# PBANKA_1206900 – tubulin beta chain, putative, Plasmodium berghei

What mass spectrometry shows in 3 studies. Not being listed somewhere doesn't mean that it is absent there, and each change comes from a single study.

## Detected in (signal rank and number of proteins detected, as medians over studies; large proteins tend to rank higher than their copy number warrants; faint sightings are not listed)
  zygotes — no. 18 of 1200 (1 study)
  salivary gland (Anopheles gambiae with Plasmodium berghei) — no. 280 of 3000 (1 study)
  schizonts — no. 540 of 1800 (1 study)

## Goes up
  Plasmodium berghei infection vs uninfected — salivary glands of adult female Anopheles gambiae mosquitoes — quantified only in P. berghei infected (n=3)